Bacillus subtilis ctpA, Carboxy-terminal processing protease CtpA

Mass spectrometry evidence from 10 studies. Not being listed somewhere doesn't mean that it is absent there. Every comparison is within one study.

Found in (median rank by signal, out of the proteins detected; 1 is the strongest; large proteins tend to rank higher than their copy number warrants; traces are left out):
pellicle biofilm — no. 800 of 2500 (1 study)
spores — no. 700 of 1500 (2 studies, 680 to 730)
cultured cells — no. 780 of 1700 (7 studies, 720 to 1000)